Title: TCDM_10294 – Transcription elongation factor SPT6, Trypanosoma cruzi [V5B3D2]

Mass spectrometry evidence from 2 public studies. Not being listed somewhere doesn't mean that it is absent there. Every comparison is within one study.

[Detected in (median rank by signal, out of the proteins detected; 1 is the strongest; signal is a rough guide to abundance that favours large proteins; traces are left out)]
• cultured cells (Trypanosoma cruzi with Rattus norvegicus); rank 1900 of 3100 (1 study)
• cultured cells; rank 2200 of 3500 (2 studies, 2100 to 2300)

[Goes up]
• cell-derived trypomastigotes vs epimastigotes, in Trypanosoma cruzi Sylvio X10 cell culture-derived trypomastigotes from infected H9-C2 cardiomyocyte cultures vs Trypanosoma cruzi Sylvio X10 epimastigotes from axenic culture: 1.5x (n=4)